Title: APZ42_027288 Complex I-B8, Daphnia magna

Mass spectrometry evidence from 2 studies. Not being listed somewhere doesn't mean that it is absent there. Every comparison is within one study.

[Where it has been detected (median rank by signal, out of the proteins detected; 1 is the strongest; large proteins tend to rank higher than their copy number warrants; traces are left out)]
• gut	no. 1200 of 5000 (1 study)
• whole body	no. 1800 of 4400 (1 study)
• whole organism	no. 1400 of 2300 (1 study)